ispH (4-hydroxy-3-methylbut-2-enyl diphosphate reductase) in Zymomonas mobilis

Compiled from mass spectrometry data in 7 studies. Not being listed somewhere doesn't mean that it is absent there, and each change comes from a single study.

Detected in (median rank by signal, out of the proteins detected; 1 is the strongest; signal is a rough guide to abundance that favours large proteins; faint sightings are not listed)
cultured cells — no. 200 of 1500 (7 studies, 140 to 360)

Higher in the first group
sucrose-adapted growth vs glucose growth — extracellular fraction (culture supernatant) of Zymomonas mobilis ZM4 expressing Caulobacter crescentus glycosyl hydrolase GH3 — 1.7× (n=3)

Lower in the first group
aerobic vs anaerobic growth, rich medium, stationary phase — Zymomonas mobilis ZM4 cells grown in rich medium with glucose — 2.3× (n=3)
50% hydrolysate vs minimal medium — Zymomonas mobilis ZM4 cultures grown anaerobically — 1.7× (n=3)
100% hydrolysate vs minimal medium — Zymomonas mobilis ZM4 cultures grown anaerobically — 2.6× (n=3)